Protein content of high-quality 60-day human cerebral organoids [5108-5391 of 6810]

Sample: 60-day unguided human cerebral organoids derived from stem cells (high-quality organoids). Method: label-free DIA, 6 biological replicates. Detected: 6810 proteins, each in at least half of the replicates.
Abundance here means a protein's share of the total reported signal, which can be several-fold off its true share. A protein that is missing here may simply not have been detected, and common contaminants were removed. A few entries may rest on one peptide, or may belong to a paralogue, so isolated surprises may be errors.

- Mitogen-activated protein kinase 12 (MAPK12)  16 ppm
- Plakophilin-4 (PKP4)  16 ppm
- Acidic leucine-rich nuclear phosphoprotein 32 family member D (ANP32D)  16 ppm
- E3 ubiquitin ligase RNF121 (RNF121)  16 ppm
- Isocitrate dehydrogenase [NAD] subunit gamma, mitochondrial (IDH3G)  16 ppm
- Uveal autoantigen with coiled-coil domains and ankyrin repeats (UACA)  16 ppm
- UPF0449 protein C19orf25 (C19orf25)  16 ppm
- Glycylpeptide N-tetradecanoyltransferase 2 (NMT2)  16 ppm
- Lysophospholipid acyltransferase LPCAT4 (LPCAT4)  16 ppm
- AarF domain-containing protein kinase 1 (ADCK1)  16 ppm
- CREB-regulated transcription coactivator 2 (CRTC2)  16 ppm
- Vesicle-associated membrane protein 7 (VAMP7)  16 ppm
- Dimethyladenosine transferase (DIMT1)  16 ppm
- U3 small nucleolar RNA-associated protein 6 homolog (UTP6)  16 ppm
- Liprin-alpha-2 (PPFIA2)  16 ppm
- Trafficking protein particle complex subunit 11 (TRAPPC11)  16 ppm
- Arf-GAP with GTPase, ANK repeat and PH domain-containing protein 3 (AGAP3)  16 ppm
- Cytochrome b-c1 complex subunit 8 (UQCRQ)  16 ppm
- Protein FAM76B (FAM76B)  16 ppm
- BTB/POZ domain-containing protein KCTD21 (KCTD21)  16 ppm
- Uncharacterized protein KIAA1958 (KIAA1958)  16 ppm
- Contactin-associated protein-like 3B (CNTNAP3B)  16 ppm
- Eukaryotic translation initiation factor 4E-binding protein 1 (EIF4EBP1)  16 ppm
- Guanine nucleotide exchange factor DBS (MCF2L)  16 ppm
- Retinoic acid-induced protein 1 (RAI1)  16 ppm
- Noelin (OLFM1)  16 ppm
- Protein FAM117B (FAM117B)  16 ppm
- Ubiquitin-protein ligase E3B (UBE3B)  16 ppm
- Nuclear receptor-binding protein 2 (NRBP2)  16 ppm
- IQ calmodulin-binding motif-containing protein 1 (IQCB1)  16 ppm
- Dehydrogenase/reductase SDR family member 1 (DHRS1)  16 ppm
- Cell adhesion molecule 4 (CADM4)  16 ppm
- DNA-directed RNA polymerase I subunit RPA2 (POLR1B)  16 ppm
- Large ribosomal subunit protein mL55 (MRPL55)  16 ppm
- Upstream stimulatory factor 2 (USF2)  16 ppm
- Intraflagellar transport protein 88 homolog (IFT88)  16 ppm
- Solute carrier family 12 member 9 (SLC12A9)  16 ppm
- Rab GTPase-binding effector protein 2 (RABEP2)  16 ppm
- Mitotic-spindle organizing protein 2B (MZT2B)  16 ppm
- Transforming acidic coiled-coil-containing protein 3 (TACC3)  16 ppm
- WASH complex subunit 2C (WASHC2C)  16 ppm
- Polypeptide N-acetylgalactosaminyltransferase 12 (GALNT12)  16 ppm
- mRNA-decapping enzyme 1B (DCP1B)  16 ppm
- Phospholipid phosphatase-related protein type 3 (PLPPR3)  16 ppm
- Activating signal cointegrator 1 complex subunit 1 (ASCC1)  16 ppm
- Zinc finger protein 740 (ZNF740)  16 ppm
- Tumor protein D53 (TPD52L1)  16 ppm
- Condensin-2 complex subunit G2 (NCAPG2)  16 ppm
- BAG family molecular chaperone regulator 2 (BAG2)  16 ppm
- Cyclin-dependent kinase inhibitor 1C (CDKN1C)  16 ppm
- Protein FAM193A (FAM193A)  16 ppm
- Zinc finger matrin-type protein 2 (ZMAT2)  16 ppm
- Insulin-like growth factor-binding protein 7 (IGFBP7)  16 ppm
- Inhibitor of nuclear factor kappa-B kinase subunit beta (IKBKB)  16 ppm
- WD repeat-containing protein 19 (WDR19)  16 ppm
- NAD kinase (NADK)  16 ppm
- Zinc finger CCCH domain-containing protein 8 (ZC3H8)  16 ppm
- Mitochondrial inner membrane m-AAA protease component paraplegin (SPG7)  16 ppm
- Protein APCDD1 (APCDD1)  16 ppm
- Iron-sulfur cluster assembly 1 homolog, mitochondrial (ISCA1)  16 ppm
- Guanylate-binding protein 1 (GBP1)  16 ppm
- LIM domain-containing protein ajuba (AJUBA)  16 ppm
- TBC1 domain family member 17 (TBC1D17)  16 ppm
- Carbonic anhydrase-related protein 11 (CA11)  16 ppm
- Enoyl-[acyl-carrier-protein] reductase, mitochondrial (MECR)  16 ppm
- Tetratricopeptide repeat protein 9A (TTC9)  16 ppm
- Tetraspanin-7 (TSPAN7)  16 ppm
- BRD4-interacting chromatin-remodeling complex-associated protein (BICRA)  16 ppm
- Protein MTSS 2 (MTSS2)  16 ppm
- Myosin light chain kinase, smooth muscle (MYLK)  16 ppm
- Translation initiation factor eIF2 assembly protein (CDC123)  16 ppm
- Phospholipase B-like 1 (PLBD1)  16 ppm
- PWWP domain-containing protein 2A (PWWP2A)  16 ppm
- WW domain-containing oxidoreductase (WWOX)  16 ppm
- Dyslexia-associated protein KIAA0319-like protein (KIAA0319L)  16 ppm
- Trinucleotide repeat-containing gene 6B protein (TNRC6B)  16 ppm
- 17-beta-hydroxysteroid dehydrogenase type 2 (HSD17B2)  16 ppm
- Cytohesin-1 (CYTH1)  16 ppm, found in 5 of 6
- Claudin-5 (CLDN5)  16 ppm, found in 5 of 6
- EF-hand domain-containing protein D1 (EFHD1)  16 ppm
- BBSome complex member BBS7 (BBS7)  16 ppm
- Alpha-ketoglutarate-dependent dioxygenase alkB homolog 4 (ALKBH4)  16 ppm
- Cyclin-K (CCNK)  16 ppm
- Histone deacetylase 3 (HDAC3)  16 ppm
- U3 small nucleolar ribonucleoprotein protein IMP4 (IMP4)  16 ppm
- COMM domain-containing protein 9 (COMMD9)  15 ppm
- Nucleoporin Nup43 (NUP43)  15 ppm
- Helicase ARIP4 (RAD54L2)  15 ppm
- Centrosome-associated protein CEP250 (CEP250)  15 ppm
- Mitochondrial amidoxime-reducing component 1 (MTARC1)  15 ppm
- Mitochondrial adenyl nucleotide antiporter SLC25A25 (SLC25A25)  15 ppm
- Thyroid receptor-interacting protein 11 (TRIP11)  15 ppm
- Phosphoenolpyruvate carboxykinase [GTP], mitochondrial (PCK2)  15 ppm
- Disabled homolog 1 (DAB1)  15 ppm
- Sorting nexin-14 (SNX14)  15 ppm
- Mannosyl-oligosaccharide 1,2-alpha-mannosidase IA (MAN1A1)  15 ppm
- SH3 domain-binding protein 5-like (SH3BP5L)  15 ppm
- Tetraspanin-6 (TSPAN6)  15 ppm
- Protein KRI1 homolog (KRI1)  15 ppm
- Vinexin (SORBS3)  15 ppm
- Putative ankyrin repeat domain-containing protein 20A4 (ANKRD20A4P)  15 ppm
- TGF-beta-activated kinase 1 and MAP3K7-binding protein 2 (TAB2)  15 ppm
- Leucine zipper protein 1 (LUZP1)  15 ppm
- GTP-binding protein REM 2 (REM2)  15 ppm
- Rab11 family-interacting protein 1 (RAB11FIP1)  15 ppm
- Vacuolar protein sorting-associated protein 37A (VPS37A)  15 ppm
- Metal transporter CNNM2 (CNNM2)  15 ppm
- Band 4.1-like protein 4A (EPB41L4A)  15 ppm
- HAUS augmin-like complex subunit 7 (HAUS7)  15 ppm
- Lymphocyte antigen 6H (LY6H)  15 ppm
- Coiled-coil and C2 domain-containing protein 1A (CC2D1A)  15 ppm
- Stromal cell-derived factor 2-like protein 1 (SDF2L1)  15 ppm
- Zinc finger protein 185 (ZNF185)  15 ppm
- DNA polymerase epsilon subunit 3 (POLE3)  15 ppm
- N-acylneuraminate-9-phosphatase (NANP)  15 ppm
- Peptidyl-tRNA hydrolase (PTRH1)  15 ppm
- RING finger protein 11 (RNF11)  15 ppm
- ATP synthase mitochondrial F1 complex assembly factor 1 (ATPAF1)  15 ppm
- Trafficking protein particle complex subunit 10 (TRAPPC10)  15 ppm
- Rhotekin (RTKN)  15 ppm
- Thy-1 membrane glycoprotein (THY1)  15 ppm
- RAF proto-oncogene serine/threonine-protein kinase (RAF1)  15 ppm
- Pyridoxine-5'-phosphate oxidase (PNPO)  15 ppm
- Stromal cell-derived factor 2 (SDF2)  15 ppm
- Protein KHNYN (KHNYN)  15 ppm
- Microsomal triglyceride transfer protein large subunit (MTTP)  15 ppm
- Phosphoprotein associated with glycosphingolipid-enriched microdomains 1 (PAG1)  15 ppm
- Zinc finger MYND domain-containing protein 10 (ZMYND10)  15 ppm
- ADP-ribosylation factor-like protein 5B (ARL5B)  15 ppm
- Ubiquitin-conjugating enzyme E2 E2 (UBE2E2)  15 ppm
- GPN-loop GTPase 2 (GPN2)  15 ppm
- Pseudouridylate synthase RPUSD2 (RPUSD2)  15 ppm
- Coiled-coil domain-containing protein 97 (CCDC97)  15 ppm
- Nuclear envelope pore membrane protein POM 121C (POM121C)  15 ppm
- Winged helix repair factor 1 (WHR1)  15 ppm
- Ras-related protein Rab-22A (RAB22A)  15 ppm
- Zinc finger protein 292 (ZNF292)  15 ppm
- DNA-directed RNA polymerase III subunit RPC8 (POLR3H)  15 ppm
- Mitogen-activated protein kinase kinase kinase kinase 5 (MAP4K5)  15 ppm
- LON peptidase N-terminal domain and RING finger protein 2 (LONRF2)  15 ppm
- Zinc finger protein 728 (ZNF728)  15 ppm
- Target of rapamycin complex subunit LST8 (MLST8)  15 ppm
- Sperm-associated antigen 1 (SPAG1)  15 ppm
- Transcription factor 12 (TCF12)  15 ppm
- Repressor of RNA polymerase III transcription MAF1 homolog (MAF1)  15 ppm
- RCC1-like G exchanging factor-like protein (RCC1L)  15 ppm
- Mannosyl-oligosaccharide 1,2-alpha-mannosidase IB (MAN1A2)  15 ppm
- Large subunit GTPase 1 homolog (LSG1)  15 ppm
- Ras-related protein Rab-36 (RAB36)  15 ppm
- Enteropeptidase (TMPRSS15)  15 ppm
- Histone-lysine N-methyltransferase NSD3 (NSD3)  15 ppm
- Forkhead box protein P4 (FOXP4)  15 ppm
- FAST kinase domain-containing protein 2, mitochondrial (FASTKD2)  15 ppm
- Retinoid-inducible serine carboxypeptidase (SCPEP1)  15 ppm
- PCNA-associated factor (PCLAF)  15 ppm
- Proteasome assembly chaperone 2 (PSMG2)  15 ppm
- CCR4-NOT transcription complex subunit 11 (CNOT11)  15 ppm
- Matrix metalloproteinase-14 (MMP14)  15 ppm
- Large ribosomal subunit protein uL14m (MRPL14)  15 ppm
- Nucleolar complex protein 4 homolog (NOC4L)  15 ppm
- Serine/threonine-protein kinase SMG1 (SMG1)  15 ppm
- Branched-chain-amino-acid aminotransferase, mitochondrial (BCAT2)  15 ppm
- Protein bicaudal D homolog 2 (BICD2)  15 ppm
- Glycerophosphoinositol inositolphosphodiesterase GDPD2 (GDPD2)  15 ppm
- Large ribosomal subunit protein uL18m (MRPL18)  15 ppm
- Latent-transforming growth factor beta-binding protein 4 (LTBP4)  15 ppm
- Chromodomain Y-like protein (CDYL)  15 ppm
- Mediator of RNA polymerase II transcription subunit 20 (MED20)  15 ppm
- DENN domain-containing protein 4C (DENND4C)  15 ppm
- E3 SUMO-protein ligase ZBED1 (ZBED1)  15 ppm
- Tetratricopeptide repeat protein 8 (TTC8)  15 ppm
- Serine/threonine-protein phosphatase 2A 56 kDa regulatory subunit alpha isoform (PPP2R5A)  15 ppm
- Ras GTPase-activating protein 4B (RASA4B)  15 ppm
- Glycerol-3-phosphate phosphatase (PGP)  15 ppm
- Contactin-associated protein 1 (CNTNAP1)  15 ppm
- Tubulinyl-Tyr carboxypeptidase 1 (VASH1)  15 ppm
- Tetratricopeptide repeat protein 28 (TTC28)  15 ppm
- H/ACA ribonucleoprotein complex subunit 3 (NOP10)  15 ppm
- WD repeat-containing protein 3 (WDR3)  15 ppm
- PAS domain-containing serine/threonine-protein kinase (PASK)  15 ppm
- Checkpoint protein HUS1 (HUS1)  15 ppm
- Protein TASOR (TASOR)  15 ppm
- Protocadherin alpha-13 (PCDHA13)  15 ppm
- Low-density lipoprotein receptor-related protein 1B (LRP1B)  15 ppm
- 43 kDa receptor-associated protein of the synapse (RAPSN)  15 ppm, found in 5 of 6
- Secretory carrier-associated membrane protein 2 (SCAMP2)  15 ppm
- E3 ubiquitin-protein ligase UBR3 (UBR3)  15 ppm
- Phosphatidylinositol 3,4,5-trisphosphate 3-phosphatase and dual-specificity protein phosphatase PTEN (PTEN)  15 ppm
- RNA-binding protein MEX3D (MEX3D)  15 ppm
- Zinc finger protein Rlf (RLF)  15 ppm
- 6-phosphofructo-2-kinase/fructose-2,6-bisphosphatase 4 (PFKFB4)  15 ppm
- Anoctamin-6 (ANO6)  15 ppm
- Guanine nucleotide-binding protein G(I)/G(S)/G(T) subunit beta-3 (GNB3)  15 ppm
- RNA-binding protein 42 (RBM42)  15 ppm
- Prostacyclin synthase (PTGIS)  15 ppm
- Succinate dehydrogenase assembly factor 4, mitochondrial (SDHAF4)  15 ppm
- Centrosomal protein of 97 kDa (CEP97)  15 ppm
- F-box only protein 28 (FBXO28)  15 ppm
- T-complex protein 11-like protein 1 (TCP11L1)  15 ppm
- Transmembrane protein 120A (TMEM120A)  15 ppm
- GPN-loop GTPase 3 (GPN3)  15 ppm
- Pre-mRNA-splicing factor SLU7 (SLU7)  15 ppm
- Activity-dependent neuroprotector homeobox protein 2 (ADNP2)  14 ppm
- Poly(A) RNA polymerase, mitochondrial (MTPAP)  14 ppm
- Dual specificity protein kinase TTK (TTK)  14 ppm
- Transmembrane protein 222 (TMEM222)  14 ppm
- Adhesion G protein-coupled receptor L2 (ADGRL2)  14 ppm
- ATP-dependent RNA helicase DDX54 (DDX54)  14 ppm
- Dipeptidyl peptidase 8 (DPP8)  14 ppm
- Zinc-regulated GTPase metalloprotein activator 1F (ZNG1F)  14 ppm
- Protocadherin-7 (PCDH7)  14 ppm
- Atrial natriuretic peptide receptor 3 (NPR3)  14 ppm
- Inositol polyphosphate 4-phosphatase type II (INPP4B)  14 ppm
- Serine beta-lactamase-like protein LACTB, mitochondrial (LACTB)  14 ppm
- Uracil phosphoribosyltransferase homolog (UPRT)  14 ppm
- FHF complex subunit HOOK-interacting protein 1B (FHIP1B)  14 ppm
- Pre-mRNA-processing factor 17 (CDC40)  14 ppm
- Large ribosomal subunit protein mL65 (MRPS30)  14 ppm
- NADP-dependent malic enzyme, mitochondrial (ME3)  14 ppm
- Transcription factor SPT20 homolog (SUPT20H)  14 ppm
- Kelch repeat and BTB domain-containing protein 7 (KBTBD7)  14 ppm
- Anaphase-promoting complex subunit 5 (ANAPC5)  14 ppm
- Prion-like protein doppel (PRND)  14 ppm
- Centrosomal protein of 290 kDa (CEP290)  14 ppm, found in 3 of 6
- Histone acetyltransferase p300 (EP300)  14 ppm
- Inositol polyphosphate 1-phosphatase (INPP1)  14 ppm
- Atypical kinase COQ8A, mitochondrial (COQ8A)  14 ppm
- Tyrosine-protein phosphatase non-receptor type 2 (PTPN2)  14 ppm
- Cytoplasmic dynein 1 intermediate chain 1 (DYNC1I1)  14 ppm
- Gamma-tubulin complex component 6 (TUBGCP6)  14 ppm
- Alpha-catulin (CTNNAL1)  14 ppm
- Histone-lysine N-methyltransferase SETD7 (SETD7)  14 ppm
- MAPK-interacting and spindle-stabilizing protein-like (MAPK1IP1L)  14 ppm
- Transcription initiation factor TFIID subunit 2 (TAF2)  14 ppm
- Calcium/calmodulin-dependent protein kinase type II subunit beta (CAMK2B)  14 ppm
- Glutamyl-tRNA(Gln) amidotransferase subunit C, mitochondrial (GATC)  14 ppm
- Protein LBH (LBH)  14 ppm
- Nuclear factor of activated T-cells, cytoplasmic 4 (NFATC4)  14 ppm
- ESF1 homolog (ESF1)  14 ppm
- Transcription factor Sp2 (SP2)  14 ppm
- Lipase maturation factor 2 (LMF2)  14 ppm
- Tectonin beta-propeller repeat-containing protein 1 (TECPR1)  14 ppm
- Rab proteins geranylgeranyltransferase component A 1 (CHM)  14 ppm
- Serine/threonine-protein kinase ULK3 (ULK3)  14 ppm
- Transcription initiation factor TFIID subunit 6 (TAF6)  14 ppm
- Vasorin (VASN)  14 ppm
- SWI/SNF-related matrix-associated actin-dependent regulator of chromatin subfamily D member 2 (SMARCD2)  14 ppm
- Ribosomal RNA processing protein 36 homolog (RRP36)  14 ppm
- Intermembrane lipid transfer protein VPS13A (VPS13A)  14 ppm
- Katanin p60 ATPase-containing subunit A1 (KATNA1)  14 ppm
- ATP-dependent RNA helicase DDX19B (DDX19B)  14 ppm
- cGMP-dependent protein kinase 1 (PRKG1)  14 ppm
- Serine/threonine-protein kinase VRK3 (VRK3)  14 ppm
- E3 ubiquitin-protein ligase HERC2 (HERC2)  14 ppm
- Oxysterol-binding protein-related protein 6 (OSBPL6)  14 ppm
- RNA-binding protein 7 (RBM7)  14 ppm
- Claudin domain-containing protein 1 (CLDND1)  14 ppm
- Rhophilin-2 (RHPN2)  14 ppm
- GPI alpha-1,4-mannosyltransferase I, catalytic subunit (PIGM)  14 ppm
- CCR4-NOT transcription complex subunit 4 (CNOT4)  14 ppm
- Protocadherin beta-4 (PCDHB4)  14 ppm
- Integrator complex subunit 12 (INTS12)  14 ppm
- Lysine-specific demethylase 2A (KDM2A)  14 ppm
- Paired box protein Pax-3 (PAX3)  14 ppm
- Protein sel-1 homolog 1 (SEL1L)  14 ppm
- 5-hydroxytryptamine receptor 2C (HTR2C)  14 ppm
- Serine/threonine-protein kinase VRK2 (VRK2)  14 ppm
- G1/S-specific cyclin-D2 (CCND2)  14 ppm
- NF-kappa-B-repressing factor (NKRF)  14 ppm
- E3 SUMO-protein ligase PIAS4 (PIAS4)  14 ppm
- SKA complex subunit 1 (SKA1)  14 ppm
- Protein unc-50 homolog (UNC50)  14 ppm
- Transcription initiation factor TFIID subunit 7 (TAF7)  14 ppm
- Cap-specific mRNA (nucleoside-2'-O-)-methyltransferase 2 (CMTR2)  14 ppm
- Krueppel-like factor 13 (KLF13)  14 ppm
- Intraflagellar transport protein 74 homolog (IFT74)  14 ppm
- Phosphatidylinositol-3,5-bisphosphate 3-phosphatase MTMR3 (MTMR3)  14 ppm
- Hydroxymethylglutaryl-CoA synthase, mitochondrial (HMGCS2)  14 ppm
- Codanin-1 (CDAN1)  14 ppm
- CREB-regulated transcription coactivator 3 (CRTC3)  14 ppm
- Polyphosphoinositide phosphatase (FIG4)  14 ppm
- C1GALT1-specific chaperone 1 (C1GALT1C1)  14 ppm
- Serine/arginine-rich splicing factor 8 (SRSF8)  14 ppm
- Disks large homolog 4 (DLG4)  14 ppm